## Rattus norvegicus WD repeat domain 82 (Wdr82)

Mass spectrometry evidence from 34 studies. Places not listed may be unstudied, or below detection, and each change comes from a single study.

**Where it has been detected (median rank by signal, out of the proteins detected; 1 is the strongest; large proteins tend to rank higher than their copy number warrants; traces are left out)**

- thymus; #1000 of 3800 (1 study)
- INS-1E cells; #2400 of 10000 (1 study)
- bone marrow mesenchymal stromal cells; #2400 of 7300 (1 study)
- cultured neuronal cells; #2300 of 6300 (1 study)
- testis; #2200 of 5600 (1 study)
- R28 cells; #1900 of 4200 (1 study)
- astrocytes; #1900 of 3700 (1 study)
- ovary; #1600 of 2400 (1 study)
- NR8383 cells; #2500 of 6000 (1 study)
- kidney; #2800 of 7300 (3 studies, 2600 to 4300)
- PC12 cells; #2100 of 3700 (2 studies)
- cerebellum molecular layer; #2600 of 5100 (1 study)
- cortical neurons; #2500 of 4700 (1 study)
- INS-1 cells; #2700 of 5000 (1 study)
- heart; #3000 of 6500 (2 studies, 3000 to 3100)
- heart primordium; #3200 of 7200 (1 study)
- neurointermediate lobe of pituitary; #3300 of 7400 (2 studies, 2900 to 3700)
- lung; #3300 of 7600 (2 studies, 2200 to 4500)
- hippocampus; #3400 of 8000 (3 studies, 3300 to 3700)
- brain; #2500 of 3900 (3 studies, 1800 to 4200)
- kidney tubules; #3200 of 5900 (1 study)
- atrial cardiomyocytes; #2800 of 4400 (1 study)
- cerebellar white matter; #3000 of 4900 (1 study)
- primitive heart tube; #3600 of 7100 (1 study)
- frontal cortex; #3200 of 5800 (2 studies, 3100 to 3400)
- right ventricle; #3100 of 5300 (1 study)
- left atrium; #3300 of 5600 (1 study)
- right atrium; #3400 of 5700 (1 study)
- left ventricle; #3300 of 5400 (1 study)
- medial prefrontal cortex; #3100 of 4500 (1 study)
- medial amygdala; #3100 of 4500 (1 study)
- glomerulus; #4000 of 6200 (1 study)

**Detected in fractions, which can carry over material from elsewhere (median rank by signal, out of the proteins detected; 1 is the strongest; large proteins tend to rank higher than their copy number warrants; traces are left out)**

- INS-1E cells, nucleus; #1000 of 9300 (1 study)
- INS-1E cells, membranes; #1600 of 9300 (1 study)

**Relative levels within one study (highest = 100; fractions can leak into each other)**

- testis 100, lung 88, kidney 66, skeletal muscle 48
- fractions of INS-1E cells: nucleus 100, membranes 37, whole 23, cytoplasm 5

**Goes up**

- membrane-enriched fraction of rat L6 myoblast cell line differentiated into myotubes; 3 days of differentiation vs undifferentiated myoblasts: 1.4-fold (n=3)
- membrane-enriched fraction of rat L6 myoblast cell line differentiated into myotubes; 7-day myotubes vs undifferentiated myoblasts: 1.6-fold (n=3)

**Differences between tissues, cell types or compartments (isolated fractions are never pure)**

- Rattus norvegicus INS-1E cells; cytoplasm vs total lysate: 5.9-fold lower (n=3)
- Rattus norvegicus INS-1E cells; nucleus vs total lysate: 4.1-fold higher (n=3)
- Rattus norvegicus; testis vs kidney: 1.6-fold higher (n=4)